## SIGMAR1, Sigma non-opioid intracellular receptor 1 in Homo sapiens (entries 1 to 261 of 522)

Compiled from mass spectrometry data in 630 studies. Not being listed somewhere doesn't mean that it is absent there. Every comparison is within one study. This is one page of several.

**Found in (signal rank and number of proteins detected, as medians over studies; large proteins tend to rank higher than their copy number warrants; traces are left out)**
- IMR-90 cells; rank 520 of 7500 (1 study)
- bile duct; rank 450 of 4600 (1 study)
- prostate tumor orthograft (Homo sapiens with Mus musculus); rank 560 of 3000 (1 study)
- rectal cancer; rank 670 of 4000 (1 study)
- CD4+ CAR-T cells; rank 810 of 5100 (1 study)
- OV231 cells; rank 1000 of 7200 (1 study)
- MDA-MB-415 cells; rank 770 of 4000 (1 study)
- HCC1937 cells; rank 800 of 4100 (1 study)
- LS174T cells; rank 970 of 6000 (1 study)
- BT-549 cells; rank 1100 of 7000 (3 studies, 1000 to 4600)
- cultured cancer cells; rank 1200 of 8300 (1 study)
- hepatic stellate cells; rank 1100 of 6400 (1 study)
- hepatocytes; rank 820 of 3500 (7 studies, 590 to 1500)
- SK-MEL-2 cells; rank 1100 of 6600 (1 study)
- meninges; rank 780 of 3100 (1 study)
- Huh7 cells (Homo sapiens with Dengue virus); rank 640 of 1800 (1 study)
- PEO1 cells; rank 1200 of 6300 (1 study)
- ventricular zone; rank 780 of 2600 (1 study)
- liver sinusoidal endothelial cells; rank 1300 of 6800 (1 study)
- limbal epithelial stem cells; rank 1000 of 4100 (1 study)
- CuFi-5 cells; rank 980 of 3700 (1 study)
- BxPC-3 cells; rank 960 of 3400 (2 studies)
- hepatocyte spheroids; rank 950 of 3200 (3 studies, 790 to 1000)
- pheochromocytoma cells; rank 1000 of 3600 (1 study)
- primary hepatocytes; rank 1200 of 4900 (3 studies, 1100 to 1700)
- NUGC-4 cells; rank 840 of 2300 (1 study)
- liver; rank 1300 of 4800 (16 studies, middle half 850 to 2500)
- SK-N-BE(2) cells; rank 1500 of 6600 (2 studies, 530 to 2400)
- iPSC-derived endothelial cells; rank 1500 of 6700 (1 study)
- thoracic aorta; rank 1500 of 6800 (1 study)
- Purkinje cells; rank 1100 of 3400 (1 study)
- LNCaP cells; rank 1500 of 6100 (6 studies, 1200 to 3600)
- intracellular in epithelial cells (Pseudomonas aeruginosa with Homo sapiens); rank 1300 of 4200 (1 study)
- THP-1 macrophages; rank 1400 of 5200 (4 studies, 970 to 2700)
- SW480 cells; rank 1800 of 7900 (5 studies, 1300 to 4700)
- hTERT-BJ-5ta fibroblasts; rank 960 of 2300 (1 study)
- HGEK-16 gingival keratinocytes (Homo sapiens with Aggregatibacter actinomycetemcomitans); rank 1100 of 3300 (1 study)
- cortical plate; rank 1000 of 2600 (1 study)
- HGEK-16 gingival keratinocytes (Homo sapiens with Aggregatibacter aphrophilus with Aggregatibacter actinomycetemcomitans); rank 1200 of 3300 (1 study)
- CD8+ CAR-T cells; rank 1600 of 6400 (1 study)
- liver spheroids; rank 1300 of 3700 (2 studies, 910 to 1600)
- intestine; rank 1100 of 2600 (1 study)
- Huh7 cells (Homo sapiens with Zika virus); rank 890 of 1800 (1 study)
- HGEK-16 gingival keratinocytes; rank 1200 of 3100 (1 study)
- pancreatic duct-like organoids; rank 1400 of 4200 (1 study)
- 22Rv1 cells; rank 1600 of 5600 (6 studies, 780 to 2500)
- tumor pericytes; rank 1600 of 5600 (1 study)
- LS1034 cells; rank 1900 of 7900 (1 study)
- HGEK-16 gingival keratinocytes (Homo sapiens with Aggregatibacter aphrophilus); rank 1300 of 3300 (1 study)
- VCaP cells; rank 1800 of 6300 (2 studies, 1300 to 2300)
- diffuse intrinsic pontine glioma cells; rank 1100 of 2600 (1 study)
- HT-29 cells; rank 2000 of 8300 (4 studies, 1100 to 3800)
- BLM cells; rank 2000 of 7700 (1 study)
- prostate cancer cells; rank 2100 of 8400 (2 studies, 2000 to 2200)
- microglia; rank 2000 of 7200 (1 study)
- A431 cells; rank 2100 of 7900 (3 studies, 1900 to 2300)
- HMy2.C1R cells; rank 2100 of 7700 (1 study)
- skull; rank 1500 of 4200 (2 studies, 690 to 2400)
- MV4-11 cells; rank 1900 of 6700 (5 studies, 810 to 3400)
- HFF-1 cells; rank 1700 of 5400 (3 studies, 1000 to 2700)
- 3D bone model; rank 1400 of 3300 (1 study)
- OE33 cells; rank 1800 of 5500 (1 study)
- HPAF-II cells; rank 1700 of 4900 (1 study)
- ACH-3P cells; rank 1200 of 2600 (1 study)
- iPSC-derived dopaminergic neurons; rank 2200 of 8800 (1 study)
- THP-1 cells; rank 1800 of 5900 (9 studies, middle half 1500 to 2200)
- glioblastoma stem cells; rank 1400 of 3400 (1 study)
- DU145 cells; rank 1900 of 6200 (2 studies, 1700 to 2100)
- skin fibroblasts; rank 1600 of 4400 (3 studies, 1300 to 2000)
- MEG-01 cells; rank 2100 of 7400 (1 study)
- DLD-1 cells; rank 1800 of 5600 (6 studies, 1300 to 2500)
- LUHMES cells; rank 1700 of 4700 (2 studies, 1300 to 2100)
- H4 neuroglioma cells; rank 1400 of 3500 (1 study)
- differentiated neural progenitor cells; rank 1900 of 5900 (1 study)
- Huh7 cells (Homo sapiens with Poliovirus); rank 1000 of 1800 (1 study)
- HepAD38 cells; rank 1600 of 4400 (1 study)
- BE(2)-C cells; rank 2200 of 7400 (1 study)
- MCF10A cells; rank 2100 of 7300 (4 studies, 1300 to 4600)
- Huh1 cells; rank 1900 of 5900 (2 studies, 1500 to 2300)
- breast tumor; rank 1700 of 4600 (3 studies, 1500 to 4300)
- prostate cancer organoids; rank 2100 of 7100 (1 study)
- intestinal organoid monolayers (Homo sapiens with microbial community); rank 2000 of 6300 (1 study)
- NCI-H1975 cells; rank 2300 of 7900 (1 study)
- Huh7 xenograft tumor (Homo sapiens with Mus musculus); rank 1700 of 4400 (1 study)
- HEK293 cells; rank 2100 of 6800 (27 studies, middle half 1600 to 2500)
- T-REx-293 cells; rank 2200 of 7100 (2 studies, 2100 to 2300)
- liver metastasis; rank 2200 of 7000 (1 study)
- lung tumor; rank 2200 of 6800 (2 studies, 210 to 4200)
- enteroids; rank 2100 of 6300 (1 study)
- SUM159PT cells; rank 1900 of 5400 (2 studies, 1600 to 2300)
- SW1463 cells; rank 2500 of 8600 (1 study)
- HT-1080 cells; rank 1900 of 5000 (5 studies, 1300 to 2400)
- imBMEP-A cells; rank 1600 of 3500 (1 study)
- WI-38 cells; rank 1400 of 2500 (1 study)
- OVCAR-3 cells; rank 2500 of 8700 (2 studies, 1300 to 3700)
- LGG275 astrocytoma cells; rank 2000 of 5300 (1 study)
- MKN45 cells; rank 1300 of 2400 (1 study)
- HEL cells; rank 2000 of 5500 (1 study)
- placenta barrier model; rank 2300 of 7000 (1 study)
- OV81.2 cells; rank 2400 of 7200 (1 study)
- RD cells; rank 2500 of 7700 (2 studies, 2400 to 2500)
- OECM-1 cells; rank 2300 of 6700 (1 study)
- vertebra bone marrow; rank 2100 of 5400 (1 study)
- A2780 cells; rank 2300 of 6300 (2 studies, 2100 to 2400)
- WPMY-1 cells; rank 1600 of 3100 (1 study)
- mesenchymal stem cells; rank 1600 of 3000 (2 studies, 940 to 2200)
- sperm; rank 2000 of 5000 (5 studies, 1100 to 3500)
- SK-OV-3 cells; rank 2000 of 4900 (2 studies, 1500 to 2500)
- A375 cells; rank 2200 of 5800 (9 studies, middle half 1800 to 3800)
- EBC-1 cells; rank 2400 of 7100 (1 study)
- bladder cancer cell lines; rank 2000 of 4900 (1 study)
- CD8+ T cell clones; rank 1500 of 2800 (1 study)
- skull bone marrow; rank 1900 of 4300 (1 study)
- Ramos cells; rank 2400 of 6700 (2 studies, 1000 to 3800)
- HL-60 cells; rank 2200 of 5700 (3 studies, 2100 to 2400)
- HPNE cells; rank 2100 of 4900 (1 study)
- exocrine pancreas; rank 2400 of 6700 (1 study)
- HEK293T cells; rank 2200 of 5700 (29 studies, middle half 1600 to 2900)
- medulloblastoma tumor; rank 2700 of 8300 (1 study)
- HEK293T cells (Homo sapiens with Severe acute respiratory syndrome coronavirus 2); rank 2200 of 5200 (1 study)
- cytotrophoblast progenitor cells; rank 1600 of 2900 (1 study)
- UM-UC-3 cells; rank 1900 of 4100 (2 studies, 1400 to 2500)
- SK-N-BE(2)-C cells; rank 2100 of 4700 (1 study)
- HAP1 cells; rank 2500 of 7000 (8 studies, middle half 2200 to 3400)
- iPSC-derived macrophages; rank 2400 of 6100 (2 studies, 1900 to 2800)
- Hs 578T cells; rank 2300 of 5800 (1 study)
- coronary artery smooth muscle cells; rank 1800 of 3600 (2 studies, 1200 to 2400)
- valve interstitial cells; rank 2600 of 7600 (1 study)
- pelvis; rank 2300 of 5400 (1 study)
- gingival fibroblasts (Homo sapiens with Human alphaherpesvirus 1); rank 2200 of 5200 (1 study)
- PC-3 cells; rank 2600 of 6900 (5 studies, 1900 to 5800)
- myotubes; rank 1800 of 3500 (2 studies, 1400 to 2300)
- amniotic fluid cells; rank 1600 of 2700 (1 study)
- adipocytes; rank 1700 of 3000 (1 study)
- colorectal adenoma; rank 2300 of 5200 (2 studies, 1300 to 3200)
- temporal artery; rank 2000 of 4200 (1 study)
- Caco-2 cells; rank 2000 of 4000 (4 studies, 1200 to 4800)
- HUVEC; rank 2500 of 6500 (5 studies, 1900 to 3100)
- CD4+ T cells; rank 2800 of 7700 (2 studies, 690 to 4900)
- pancreatic stroma; rank 2300 of 5300 (1 study)
- proximal tubular epithelial cells; rank 2500 of 6400 (1 study)
- WM239A cells; rank 2700 of 7200 (1 study)
- brain endothelial cells; rank 2900 of 8500 (1 study)
- myocardium; rank 1700 of 2800 (1 study)
- A673 cells; rank 2400 of 5900 (2 studies, 2200 to 2600)
- pelvis bone marrow; rank 2300 of 5500 (1 study)
- iPSC-derived neurons; rank 2600 of 6800 (4 studies, 1500 to 3100)
- HMEC-1 cells; rank 1800 of 3300 (1 study)
- hepatocyte-like cells; rank 1800 of 3300 (1 study)
- HFE145 cells; rank 1600 of 2400 (1 study)
- EGI-1 cells; rank 2400 of 5800 (1 study)
- MKL-1 cells (Homo sapiens with Merkel cell polyomavirus); rank 2000 of 3900 (1 study)
- MIA PaCa-2 cells; rank 2300 of 5200 (7 studies, 1600 to 3600)
- peripheral blood AML blasts; rank 2400 of 5500 (1 study)
- HepaRG cells; rank 1500 of 2300 (2 studies, 1500 to 1600)
- U2OS cells; rank 2600 of 6400 (9 studies, middle half 1500 to 2800)
- SU.86.86 cells; rank 2900 of 7900 (1 study)
- T cells; rank 2300 of 5100 (3 studies, 1400 to 2400)
- urinary bladder; rank 2200 of 4600 (1 study)
- HEK293 Flp-In cells; rank 3000 of 8400 (1 study)
- SK-HEP-1 cells; rank 2000 of 3600 (1 study)
- iPSC-derived astrocytes; rank 2700 of 6800 (3 studies, 2400 to 3000)
- keratinocytes; rank 2200 of 4500 (2 studies, 1600 to 2800)
- induced pluripotent stem cells; rank 2900 of 7700 (8 studies, middle half 2600 to 3800)
- pancreatic cancer cells; rank 2100 of 4000 (1 study)
- HEK293A cells; rank 2200 of 4400 (1 study)
- KGN cells; rank 2200 of 4200 (2 studies, 2100 to 2300)
- aortic endothelial cells; rank 3100 of 8600 (1 study)
- lung endothelial cells; rank 3100 of 8500 (1 study)
- stratum corneum; rank 2000 of 3500 (1 study)
- monocytes; rank 1800 of 2800 (1 study)
- colon organoids; rank 2900 of 7500 (1 study)
- skin; rank 1900 of 3400 (3 studies, 1700 to 3100)
- THP-1 cells (Homo sapiens with Mycobacterium marinum); rank 1900 of 3100 (1 study)
- blood outgrowth endothelial cells; rank 3100 of 8300 (1 study)
- cholangiocytes; rank 2900 of 7500 (1 study)
- fibroblasts; rank 2300 of 4700 (3 studies, 1300 to 2600)
- brain organoids (Homo sapiens with Oropouche virus); rank 2500 of 5200 (1 study)
- MM1 cells; rank 2500 of 5600 (2 studies, 2400 to 2600)
- iPSC-derived cardiomyocytes; rank 2700 of 6300 (4 studies, 1800 to 3400)
- bone marrow mesenchymal stromal cells; rank 2400 of 4800 (2 studies, 1200 to 3500)
- A549 cells; rank 2900 of 7200 (15 studies, middle half 2100 to 3900)
- SK-MEL-28 cells; rank 2900 of 7000 (2 studies, 1100 to 4600)
- mobilized peripheral blood CD34+ cells; rank 3100 of 8300 (1 study)
- kidney endothelial cells; rank 3200 of 8500 (1 study)
- OVSAHO cells; rank 2400 of 5000 (1 study)
- AML cells; rank 2700 of 6300 (2 studies, 1800 to 3700)
- endothelial colony forming cells; rank 3200 of 8300 (1 study)
- leukemic stem/progenitor cells; rank 3100 of 7800 (1 study)
- foreskin fibroblasts; rank 1900 of 3000 (3 studies, 1700 to 4500)
- cardiac endothelial cells; rank 3200 of 8400 (1 study)
- skin tumor; rank 2800 of 6500 (1 study)
- liver endothelial cells; rank 3200 of 8400 (1 study)
- Ewing sarcoma xenograft tumors (Homo sapiens with Mus musculus); rank 2600 of 5600 (1 study)
- LS180 cells; rank 3600 of 11000 (1 study)
- telencephalic organoids; rank 2700 of 5900 (1 study)
- melanoma; rank 3000 of 7300 (3 studies, 2900 to 4000)
- iPSC-derived microglia; rank 2500 of 5000 (2 studies, 2100 to 2800)
- D283 Med cells; rank 3400 of 9600 (1 study)
- monocytes (Homo sapiens with Zika virus); rank 1900 of 2800 (1 study)
- RT-112 cells; rank 1800 of 2600 (1 study)
- cardiac fibroblasts; rank 2200 of 3900 (1 study)
- temporal cortex; rank 2500 of 4800 (2 studies, 2300 to 2600)
- cardiac organoids; rank 2500 of 5000 (2 studies, 2000 to 3000)
- gastric cancer cell lines; rank 3100 of 7500 (1 study)
- lung adenocarcinoma cells; rank 3000 of 7100 (2 studies, 2200 to 3800)
- intestinal epithelial cell monolayers; rank 2600 of 5500 (1 study)
- CHLA-266 cells; rank 1900 of 2700 (1 study)
- exocrine pancreas parenchyma; rank 2800 of 5900 (1 study)
- OMM2.3 cells; rank 2100 of 3300 (1 study)
- glioblastoma cells; rank 2900 of 6400 (3 studies, 1900 to 5800)
- DAOY cells; rank 2800 of 5900 (2 studies, 2300 to 3200)
- anterior lens capsule; rank 2700 of 5500 (1 study)
- patient-derived tumoroids; rank 2900 of 6600 (1 study)
- Tig120 fibroblasts; rank 2100 of 3500 (1 study)
- SK-N-BE(2) cells (Homo sapiens with Human alphaherpesvirus 3); rank 2700 of 5600 (1 study)
- HepG2 cells; rank 3000 of 7000 (16 studies, middle half 2400 to 3500)
- cancer-associated fibroblasts; rank 3000 of 6700 (2 studies, 2300 to 3700)
- ES-2 cells; rank 2500 of 4800 (1 study)
- A549 cells (Homo sapiens with Influenza B virus); rank 2700 of 5300 (1 study)
- A549-ACE2 cells; rank 2600 of 5100 (1 study)
- induced neurons; rank 3200 of 7600 (3 studies, 2500 to 4000)
- occipital artery; rank 2400 of 4200 (1 study)
- monocyte-derived macrophages; rank 2800 of 5800 (5 studies, 2700 to 4500)
- MDA-MB-231 cells; rank 2600 of 5000 (16 studies, middle half 2000 to 2900)
- granulosa cells; rank 2700 of 5200 (2 studies, 1700 to 3600)
- glioma stem cells; rank 3100 of 7000 (3 studies, 2500 to 4800)
- RH36 cells; rank 2400 of 4300 (1 study)
- brain microvascular endothelial cells; rank 3000 of 6500 (2 studies, 2400 to 3600)
- RPE1 cells; rank 2600 of 5100 (2 studies, 2100 to 3200)
- Calu-3 cells (Homo sapiens with Severe acute respiratory syndrome coronavirus 2); rank 3200 of 7400 (3 studies, 1700 to 4500)
- NB4 cells; rank 2600 of 4900 (2 studies, 1900 to 3300)
- C3A cells; rank 2200 of 3400 (1 study)
- HCT116 cells; rank 3000 of 6300 (18 studies, middle half 2300 to 4300)
- adipose-derived stem cells; rank 2100 of 3100 (1 study)
- WaGa cells (Homo sapiens with Merkel cell polyomavirus); rank 2400 of 4000 (1 study)
- internal thoracic artery endothelial cells; rank 2100 of 3000 (1 study)
- HCT-15 cells; rank 2800 of 5400 (1 study)
- A549 cells (Homo sapiens with Severe acute respiratory syndrome coronavirus 2); rank 2200 of 3200 (2 studies, 1900 to 2400)
- umbilical vein endothelial cells; rank 2800 of 5600 (2 studies, 2000 to 3700)
- IGROV1 cells; rank 2700 of 5200 (1 study)
- astrocytes; rank 2600 of 4800 (2 studies, 1900 to 3400)
- cerebral organoids; rank 3200 of 6800 (5 studies, 2100 to 3600)
- dermal fibroblasts; rank 2900 of 5700 (6 studies, 610 to 4300)
- OCI-AML3 cells; rank 2500 of 4200 (2 studies, 2300 to 2600)
- MDA-MB-468 cells; rank 3600 of 8800 (2 studies, 3500 to 3700)
- neural stem cells; rank 3500 of 8400 (2 studies, 2000 to 5000)
- iPSC-derived cortical neurons; rank 2800 of 5500 (2 studies, 2400 to 3300)
- organotypic epidermis; rank 3200 of 6700 (1 study)
- T47D cells; rank 3100 of 6400 (2 studies, 3000 to 3200)
- OMM2.5 cells; rank 2200 of 3400 (1 study)
- brain; rank 2900 of 5500 (2 studies, 1500 to 4300)
- colon goblet cells; rank 3200 of 6800 (1 study)
- cortical organoids; rank 2900 of 5400 (2 studies)
- CD34+ bone marrow cells; rank 2500 of 4100 (1 study)
- PLB-985 cells; rank 3000 of 5900 (1 study)
- U-87 MG cells; rank 2800 of 4900 (2 studies, 1500 to 4000)
- OE19 cells; rank 2200 of 3200 (1 study)
- Jurkat cells; rank 3400 of 7500 (7 studies, 1100 to 4000)
- AC16 cells; rank 3200 of 6500 (2 studies, 2700 to 3700)
- H460 cells; rank 3200 of 6500 (1 study)